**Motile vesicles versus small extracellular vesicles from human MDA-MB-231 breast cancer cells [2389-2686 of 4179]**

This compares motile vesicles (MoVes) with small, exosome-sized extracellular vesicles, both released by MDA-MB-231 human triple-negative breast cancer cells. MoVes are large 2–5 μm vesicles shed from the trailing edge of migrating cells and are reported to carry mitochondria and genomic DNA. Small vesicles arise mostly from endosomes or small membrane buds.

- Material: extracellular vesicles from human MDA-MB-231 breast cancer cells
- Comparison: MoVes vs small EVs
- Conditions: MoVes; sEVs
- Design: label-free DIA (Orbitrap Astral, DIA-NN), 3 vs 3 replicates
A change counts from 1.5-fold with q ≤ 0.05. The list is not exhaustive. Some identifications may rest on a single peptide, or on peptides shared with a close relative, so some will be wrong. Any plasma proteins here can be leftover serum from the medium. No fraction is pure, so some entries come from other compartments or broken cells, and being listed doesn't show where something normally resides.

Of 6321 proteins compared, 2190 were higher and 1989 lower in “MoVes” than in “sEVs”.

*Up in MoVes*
- Alpha-aminoadipic semialdehyde dehydrogenase (ALDH7A1); 4.4-fold
- Phosphatidylinositol 5-phosphate 4-kinase type-2 beta (PIP4K2B); 4.4-fold
- Parkinson disease protein 7 (PARK7); 4.4-fold
- Intercellular adhesion molecule 4 (ICAM4); 4.4-fold
- Zinc transporter 6 (SLC30A6); 4.3-fold
- Transmembrane protein 231 (TMEM231); 4.3-fold
- Derlin-2 (DERL2); 4.3-fold
- Plastin-1 (PLS1); 4.3-fold
- Transmembrane 9 superfamily member 4 (TM9SF4); 4.3-fold
- Sialate O-acetylesterase (SIAE); 4.3-fold
- Phenylalanine-4-hydroxylase (PAH); 4.3-fold
- COMM domain-containing protein 5 (COMMD5); 4.3-fold
- Multiple coagulation factor deficiency protein 2 (MCFD2); 4.3-fold
- Polyprenol dehydrogenase (DHRSX); 4.2-fold
- Methylmalonic aciduria type A protein, mitochondrial (MMAA); 4.2-fold
- Protein CutA (CUTA); 4.2-fold
- Squalene monooxygenase (SQLE); 4.2-fold
- Synaptophysin-like protein 1 (SYPL1); 4.2-fold
- Haloacid dehalogenase-like hydrolase domain-containing protein 3 (HDHD3); 4.2-fold
- Transmembrane and coiled-coil domain protein 3 (TMCC3); 4.2-fold
- E3 ubiquitin-protein ligase RNF128 (RNF128); 4.2-fold
- C1GALT1-specific chaperone 1 (C1GALT1C1); 4.2-fold
- Fructose-1,6-bisphosphatase 1 (FBP1); 4.2-fold
- Prosaposin (PSAP); 4.2-fold
- Protein YIF1A (YIF1A); 4.1-fold
- Kelch-like ECH-associated protein 1 (KEAP1); 4.1-fold
- Acylphosphatase-2 (ACYP2); 4.1-fold
- Metalloproteinase inhibitor 2 (TIMP2); 4.1-fold
- Sodium/potassium-transporting ATPase subunit beta-1 (ATP1B1); 4.1-fold
- Peroxiredoxin-2 (PRDX2); 4.1-fold
- Protein FAM241B (FAM241B); 4.1-fold
- Divergent protein kinase domain 2A (DIPK2A); 4.1-fold
- Alpha-1,6-mannosylglycoprotein 6-beta-N-acetylglucosaminyltransferase A (MGAT5); 4.1-fold
- Chondroitin sulfate N-acetylgalactosaminyltransferase 2 (CSGALNACT2); 4.1-fold
- Lysophospholipase D GDPD1 (GDPD1); 4.1-fold
- NADPH:adrenodoxin oxidoreductase, mitochondrial (FDXR); 4.1-fold
- Phospholipid-transporting ATPase IA (ATP8A1); 4.1-fold
- Ubiquinone biosynthesis monooxygenase COQ6, mitochondrial (COQ6); 4.1-fold
- Gamma-glutamyl hydrolase (GGH); 4-fold
- E3 ubiquitin-protein ligase RNF170 (RNF170); 4-fold
- Purine nucleoside phosphorylase (PNP); 4-fold
- Gigaxonin (GAN); 4-fold
- Putative phospholipase B-like 2 (PLBD2); 4-fold
- Small ribosomal subunit protein eS12 (RPS12); 4-fold
- Myosin-10 (MYH10); 4-fold
- Glycerol-3-phosphate acyltransferase 4 (GPAT4); 3.9-fold
- Probable serine carboxypeptidase CPVL (CPVL); 3.9-fold
- Transmembrane protein 218 (TMEM218); 3.9-fold
- Transmembrane protein 9B (TMEM9B); 3.9-fold
- Nucleoside diphosphate kinase 6 (NME6); 3.9-fold
- Costars family protein ABRACL (ABRACL); 3.9-fold
- AP-2 complex subunit sigma (AP2S1); 3.9-fold
- Delta(24)-sterol reductase (DHCR24); 3.9-fold
- Lysophospholipid acyltransferase LPCAT4 (LPCAT4); 3.9-fold
- Transforming acidic coiled-coil-containing protein 3 (TACC3); 3.9-fold
- Phospholysine phosphohistidine inorganic pyrophosphate phosphatase (LHPP); 3.9-fold
- Protein JTB (JTB); 3.9-fold
- Tropomodulin-3 (TMOD3); 3.9-fold
- Methionine--tRNA ligase, mitochondrial (MARS2); 3.9-fold
- Putative hydroxypyruvate isomerase (HYI); 3.9-fold
- Reticulon-4 (RTN4); 3.9-fold
- Cell surface hyaluronidase CEMIP2 (CEMIP2); 3.8-fold
- Neuroplastin (NPTN); 3.8-fold
- Palmitoyl-protein thioesterase 1 (PPT1); 3.8-fold
- Multiple epidermal growth factor-like domains protein 9 (MEGF9); 3.8-fold
- Choline/ethanolaminephosphotransferase 1 (CEPT1); 3.8-fold
- Pyridoxine-5'-phosphate oxidase (PNPO); 3.8-fold
- N-alpha-acetyltransferase 20 (NAA20); 3.8-fold
- Serine palmitoyltransferase 3 (SPTLC3); 3.8-fold
- Golgi integral membrane protein 4 (GOLIM4); 3.8-fold
- Exostosin-like 2 (EXTL2); 3.8-fold
- Cyclic AMP-dependent transcription factor ATF-6 alpha (ATF6); 3.8-fold
- Sodium/potassium-transporting ATPase subunit beta-3 (ATP1B3); 3.8-fold
- PRELI domain containing protein 3B (PRELID3B); 3.8-fold
- Proton-activated chloride channel (PACC1); 3.8-fold
- Transmembrane protein 131 (TMEM131); 3.7-fold
- Mitofusin-1 (MFN1); 3.7-fold
- Tropomyosin alpha-3 chain (TPM3); 3.7-fold
- Dephospho-CoA kinase domain-containing protein (DCAKD); 3.7-fold
- Golgi apparatus protein 1 (GLG1); 3.7-fold
- Nucleoside diphosphate kinase B (NME2); 3.7-fold
- Chitinase domain-containing protein 1 (CHID1); 3.7-fold
- Beta-glucuronidase (GUSB); 3.7-fold
- Ethylmalonyl-CoA decarboxylase (ECHDC1); 3.7-fold
- Cytochrome b-245 light chain (CYBA); 3.7-fold
- Fatty acid CoA ligase Acsl3 (ACSL3); 3.7-fold
- Alpha-N-acetylgalactosaminidase (NAGA); 3.7-fold
- 45 kDa calcium-binding protein (SDF4); 3.7-fold
- Bargin (BARGIN); 3.7-fold
- EF-hand domain-containing protein D1 (EFHD1); 3.6-fold
- Heme-binding protein 1 (HEBP1); 3.6-fold
- CCA tRNA nucleotidyltransferase 1, mitochondrial (TRNT1); 3.6-fold
- Catechol O-methyltransferase (COMT); 3.6-fold
- Actin, cytoplasmic 2 (ACTG1); 3.6-fold
- Zinc phosphodiesterase ELAC protein 2 (ELAC2); 3.6-fold
- Isochorismatase domain-containing protein 1 (ISOC1); 3.6-fold
- Vesicle transport protein SEC20 (BNIP1); 3.6-fold
- Actin-related protein 2/3 complex subunit 5-like protein (ARPC5L); 3.6-fold
- Huntingtin-interacting protein K (HYPK); 3.6-fold
- Transmembrane emp24 domain-containing protein 3 (TMED3); 3.6-fold
- Bleomycin hydrolase (BLMH); 3.6-fold
- Retinol dehydrogenase 10 (RDH10); 3.6-fold
- Solute carrier family 38 member 10 (SLC38A10); 3.6-fold
- Extended synaptotagmin-2 (ESYT2); 3.6-fold
- Spectrin alpha chain, non-erythrocytic 1 (SPTAN1); 3.6-fold
- Insulin-like growth factor-binding protein 4 (IGFBP4); 3.6-fold
- Transmembrane protein 214 (TMEM214); 3.6-fold
- Small integral membrane protein 7 (SMIM7); 3.6-fold
- Cation-independent mannose-6-phosphate receptor (IGF2R); 3.5-fold
- Polypeptide N-acetylgalactosaminyltransferase 10 (GALNT10); 3.5-fold
- Endoplasmic reticulum mannosyl-oligosaccharide 1,2-alpha-mannosidase (MAN1B1); 3.5-fold
- Prefoldin subunit 5 (PFDN5); 3.5-fold
- FAS-associated factor 2 (FAF2); 3.5-fold
- Reticulon-3 (RTN3); 3.5-fold
- Hypoxia up-regulated protein 1 (HYOU1); 3.5-fold
- Putative protein-lysine deacylase ABHD14B (ABHD14B); 3.5-fold
- N-acetylglucosamine-6-sulfatase (GNS); 3.5-fold
- Large ribosomal subunit protein bL35m (MRPL35); 3.5-fold
- Glutathione reductase, mitochondrial (GSR); 3.5-fold
- Rho GTPase-activating protein 23 (ARHGAP23); 3.5-fold
- Anoctamin-8 (ANO8); 3.5-fold
- B-cell receptor-associated protein 31 (BCAP31); 3.5-fold
- Translationally-controlled tumor protein (TPT1); 3.5-fold
- Plasminogen activator inhibitor 2 (SERPINB2); 3.5-fold
- Mammalian ependymin-related protein 1 (EPDR1); 3.5-fold
- N-acetyllactosaminide beta-1,3-N-acetylglucosaminyltransferase 2 (B3GNT2); 3.5-fold
- Soluble calcium-activated nucleotidase 1 (CANT1); 3.5-fold
- Unconventional myosin-Ic (MYO1C); 3.5-fold
- Tripeptidyl-peptidase 2 (TPP2); 3.5-fold
- Receptor expression-enhancing protein 5 (REEP5); 3.4-fold
- Fatty acyl-CoA reductase 1 (FAR1); 3.4-fold
- Gap junction alpha-1 protein (GJA1); 3.4-fold
- Rho guanine nucleotide exchange factor 26 (ARHGEF26); 3.4-fold
- UL16-binding protein 2 (ULBP2); 3.4-fold
- F-box only protein 50 (NCCRP1); 3.4-fold
- Malate dehydrogenase, cytoplasmic (MDH1); 3.4-fold
- CD166 antigen (ALCAM); 3.4-fold
- Thiosulfate sulfurtransferase (TST); 3.4-fold
- Transmembrane protein 87B (TMEM87B); 3.4-fold
- Protein S100-A6 (S100A6); 3.4-fold
- Aspartyl aminopeptidase (DNPEP); 3.4-fold
- Cathepsin S (CTSS); 3.4-fold
- Prolyl endopeptidase-like (PREPL); 3.4-fold
- Procollagen galactosyltransferase 1 (COLGALT1); 3.4-fold
- Glyoxylate reductase/hydroxypyruvate reductase (GRHPR); 3.4-fold
- Polypeptide N-acetylgalactosaminyltransferase 5 (GALNT5); 3.4-fold
- Aspartate aminotransferase, cytoplasmic (GOT1); 3.4-fold
- Seizure 6-like protein 2 (SEZ6L2); 3.3-fold
- Sepiapterin reductase (SPR); 3.3-fold

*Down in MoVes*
- Membrane-bound transcription factor site-1 protease (MBTPS1); 2.4-fold
- Palmitoyltransferase ZDHHC12 (ZDHHC12); 2.4-fold
- SHC-transforming protein 1 (SHC1); 2.4-fold
- Ras-related protein Rab-4B (RAB4B); 2.4-fold
- Splicing factor 3B subunit 1 (SF3B1); 2.4-fold
- Eukaryotic translation initiation factor 2A (EIF2A); 2.4-fold
- Cell division cycle protein 23 homolog (CDC23); 2.4-fold
- Nucleolar complex protein 3 homolog (NOC3L); 2.4-fold
- ATP-dependent RNA helicase DDX3X (DDX3X); 2.4-fold
- Golgi resident protein GCP60 (ACBD3); 2.4-fold
- Hepatocyte growth factor activator serine protease (HGFAC); 2.4-fold
- DNA ligase 3 (LIG3); 2.4-fold
- rRNA N(6)-adenosine-methyltransferase METTL5 (METTL5); 2.4-fold
- Mitotic spindle assembly checkpoint protein MAD1 (MAD1L1); 2.4-fold
- WD repeat-containing protein 26 (WDR26); 2.4-fold
- Protein SON (SON); 2.4-fold
- Negative elongation factor E (NELFE); 2.4-fold
- Vacuolar protein sorting-associated protein 41 homolog (VPS41); 2.4-fold
- Pre-mRNA-splicing factor 38A (PRPF38A); 2.4-fold
- E3 ubiquitin-protein ligase ZNRF1 (ZNRF1); 2.4-fold
- Anaphase-promoting complex subunit 16 (ANAPC16); 2.4-fold
- Phosphatidylinositol 3-kinase catalytic subunit type 3 (PIK3C3); 2.4-fold
- Exosome complex component 10 (EXOSC10); 2.4-fold
- ATP-dependent RNA helicase DDX42 (DDX42); 2.4-fold
- Potassium voltage-gated channel subfamily KQT member 5 (KCNQ5); 2.4-fold
- UDP-glucuronic acid decarboxylase 1 (UXS1); 2.4-fold
- Large ribosomal subunit protein eL33 (RPL35A); 2.4-fold
- Serine/threonine-protein phosphatase 4 catalytic subunit (PPP4C); 2.4-fold
- Epithelial discoidin domain-containing receptor 1 (DDR1); 2.3-fold
- Guanine nucleotide-binding protein-like 1 (GNL1); 2.3-fold
- Homogentisate 1,2-dioxygenase (HGD); 2.3-fold
- Exosome complex component RRP45 (EXOSC9); 2.3-fold
- Elongator complex protein 1 (ELP1); 2.3-fold
- Sulfhydryl oxidase 1 (QSOX1); 2.3-fold
- Acetyl-coenzyme A synthetase, cytoplasmic (ACSS2); 2.3-fold
- Peptidyl-tRNA hydrolase 2, mitochondrial (PTRH2); 2.3-fold
- Integrator complex subunit 7 (INTS7); 2.3-fold
- Activin receptor type-1 (ACVR1); 2.3-fold
- Probable ATP-dependent RNA helicase DDX41 (DDX41); 2.3-fold
- Carboxy-terminal domain RNA polymerase II polypeptide A small phosphatase 2 (CTDSP2); 2.3-fold
- Aldo-keto reductase family 1 member B10 (AKR1B10); 2.3-fold
- SWI/SNF-related matrix-associated actin-dependent regulator of chromatin subfamily A containing DEAD/H box 1 (SMARCAD1); 2.3-fold
- Fibroblast growth factor receptor 1 (FGFR1); 2.3-fold
- Coiled-coil domain-containing protein 93 (CCDC93); 2.3-fold
- Protein transport protein Sec23A (SEC23A); 2.3-fold
- Pleckstrin homology domain-containing family H member 3 (PLEKHH3); 2.3-fold
- Ras-related protein Rab-5C (RAB5C); 2.3-fold
- General transcription factor IIH subunit 2 (GTF2H2); 2.3-fold
- Integrator complex subunit 5 (INTS5); 2.3-fold
- Constitutive coactivator of PPAR-gamma-like protein 1 (FAM120A); 2.3-fold
- E3 ubiquitin-protein ligase RNFT2 (RNFT2); 2.3-fold
- CCAAT/enhancer-binding protein zeta (CEBPZ); 2.3-fold
- Polycomb protein EED (EED); 2.3-fold
- Glucose 1,6-bisphosphate synthase (PGM2L1); 2.3-fold
- Heparan sulfate glucosamine 3-O-sulfotransferase 3B1 (HS3ST3B1); 2.3-fold
- Coatomer subunit beta' (COPB2); 2.3-fold
- Ribonuclease H2 subunit B (RNASEH2B); 2.3-fold
- Serine incorporator 3 (SERINC3); 2.3-fold
- Serine incorporator 1 (SERINC1); 2.3-fold
- Vasorin (VASN); 2.3-fold
- Ras-related protein Rab-22A (RAB22A); 2.3-fold
- Inositol polyphosphate 5-phosphatase OCRL (OCRL); 2.3-fold
- Ubiquitin carboxyl-terminal hydrolase 9X (USP9X); 2.3-fold
- Nucleoporin Nup37 (NUP37); 2.3-fold
- Heterogeneous nuclear ribonucleoprotein H3 (HNRNPH3); 2.3-fold
- Laminin subunit alpha-4 (LAMA4); 2.3-fold
- Thioredoxin domain-containing protein 9 (TXNDC9); 2.3-fold
- ATP-dependent RNA helicase DDX1 (DDX1); 2.3-fold
- Transducin beta-like protein 3 (TBL3); 2.3-fold
- Brain acid soluble protein 1 (BASP1); 2.3-fold
- Sodium-dependent phosphate transporter 1 (SLC20A1); 2.3-fold
- Sec1 family domain-containing protein 1 (SCFD1); 2.3-fold
- UDP-N-acetylhexosamine pyrophosphorylase-like protein 1 (UAP1L1); 2.3-fold
- NEDD4 family-interacting protein 1 (NDFIP1); 2.3-fold
- Type 2 phosphatidylinositol 4,5-bisphosphate 4-phosphatase (PIP4P2); 2.3-fold
- Polyadenylate-binding protein 2 (PABPN1); 2.3-fold
- Transmembrane protein 92 (TMEM92); 2.3-fold
- Origin recognition complex subunit 3 (ORC3); 2.3-fold
- Protein transport protein Sec24D (SEC24D); 2.3-fold
- Large ribosomal subunit protein uL15 (RPL27A); 2.3-fold
- RNA-binding protein 25 (RBM25); 2.3-fold
- Zinc transporter ZIP6 (SLC39A6); 2.3-fold
- Phosphatidylinositol 4-kinase type 2-beta (PI4K2B); 2.3-fold
- Cadherin-4 (CDH4); 2.3-fold
- Tubulin beta-2A chain (TUBB2A); 2.3-fold
- Protein mono-ADP-ribosyltransferase PARP4 (PARP4); 2.3-fold
- Ubiquitin carboxyl-terminal hydrolase 28 (USP28); 2.3-fold
- E3 ubiquitin-protein ligase SMURF2 (SMURF2); 2.3-fold
- Tubulin--tyrosine ligase-like protein 12 (TTLL12); 2.3-fold
- Keratin, type I cytoskeletal 19 (KRT19); 2.3-fold
- Sulfotransferase 1E1 (SULT1E1); 2.3-fold
- Translation initiation factor eIF2B subunit delta (EIF2B4); 2.3-fold
- Sorting nexin-15 (SNX15); 2.3-fold
- Endophilin-A2 (SH3GL1); 2.3-fold
- Gamma-tubulin complex component 4 (TUBGCP4); 2.3-fold
- SWI/SNF-related matrix-associated actin-dependent regulator of chromatin subfamily A member 1 (SMARCA1); 2.3-fold
- Small nuclear ribonucleoprotein Sm D1 (SNRPD1); 2.3-fold
- Immunoglobulin-like domain-containing receptor 2 (ILDR2); 2.3-fold
- Fructose-2,6-bisphosphatase TIGAR (TIGAR); 2.3-fold
- Cullin-9 (CUL9); 2.3-fold
- Tubulin beta-3 chain (TUBB3); 2.3-fold
- 26S proteasome non-ATPase regulatory subunit 12 (PSMD12); 2.3-fold
- Trafficking protein particle complex subunit 12 (TRAPPC12); 2.3-fold
- Cleavage stimulation factor subunit 3 (CSTF3); 2.3-fold
- Insulin-like growth factor 2 mRNA-binding protein 2 (IGF2BP2); 2.3-fold
- Large ribosomal subunit protein eL13 (RPL13); 2.3-fold
- Alpha-ketoglutarate-dependent dioxygenase FTO (FTO); 2.3-fold
- Microtubule-associated protein RP/EB family member 2 (MAPRE2); 2.3-fold
- Protein MEMO1 (MEMO1); 2.3-fold
- Galactokinase (GALK1); 2.3-fold
- T-complex protein 1 subunit alpha (TCP1); 2.3-fold
- Trafficking protein particle complex subunit 13 (TRAPPC13); 2.3-fold
- Vacuolar-sorting protein SNF8 (SNF8); 2.3-fold
- Tubulin beta-6 chain (TUBB6); 2.2-fold
- Anaphase-promoting complex subunit 7 (ANAPC7); 2.2-fold
- Conserved oligomeric Golgi complex subunit 1 (COG1); 2.2-fold
- Vacuolar protein sorting-associated protein 8 homolog (VPS8); 2.2-fold
- Elongator complex protein 3 (ELP3); 2.2-fold
- TRAF2 and NCK-interacting protein kinase (TNIK); 2.2-fold
- Intraflagellar transport protein 74 homolog (IFT74); 2.2-fold
- Serine/threonine-protein phosphatase 6 regulatory subunit 2 (PPP6R2); 2.2-fold
- Serine-threonine kinase receptor-associated protein (STRAP); 2.2-fold
- La-related protein 7 (LARP7); 2.2-fold
- Protein strawberry notch homolog 1 (SBNO1); 2.2-fold
- Cadherin-2 (CDH2); 2.2-fold
- DNA repair protein complementing XP-A cells (XPA); 2.2-fold
- Tissue-type plasminogen activator (PLAT); 2.2-fold
- Zinc transporter ZIP1 (SLC39A1); 2.2-fold
- Choline transporter-like protein 2 (SLC44A2); 2.2-fold
- Low-density lipoprotein receptor-related protein 12 (LRP12); 2.2-fold
- Glycylpeptide N-tetradecanoyltransferase 2 (NMT2); 2.2-fold
- Protein FAM171B (FAM171B); 2.2-fold
- Sorting nexin-3 (SNX3); 2.2-fold
- Tyrosine-protein phosphatase non-receptor type 23 (PTPN23); 2.2-fold
- WD repeat domain phosphoinositide-interacting protein 3 (WDR45B); 2.2-fold
- Monocarboxylate transporter 13 (SLC16A13); 2.2-fold
- Mediator of RNA polymerase II transcription subunit 17 (MED17); 2.2-fold
- TP53-binding protein 1 (TP53BP1); 2.2-fold
- RuvB-like 1 (RUVBL1); 2.2-fold
- E3 ubiquitin-protein ligase RNF167 (RNF167); 2.2-fold
- Formin-like protein 2 (FMNL2); 2.2-fold
- BUB3-interacting and GLEBS motif-containing protein ZNF207 (ZNF207); 2.2-fold
- Tumor necrosis factor receptor superfamily member 10B (TNFRSF10B); 2.2-fold
- General transcription factor 3C polypeptide 4 (GTF3C4); 2.2-fold
- Ragulator complex protein LAMTOR4 (LAMTOR4); 2.2-fold
- Mediator of RNA polymerase II transcription subunit 16 (MED16); 2.2-fold
- Ubiquitin carboxyl-terminal hydrolase 7 (USP7); 2.2-fold
- Small ribosomal subunit protein eS1 (RPS3A); 2.2-fold
- RNA-binding protein 12 (RBM12); 2.2-fold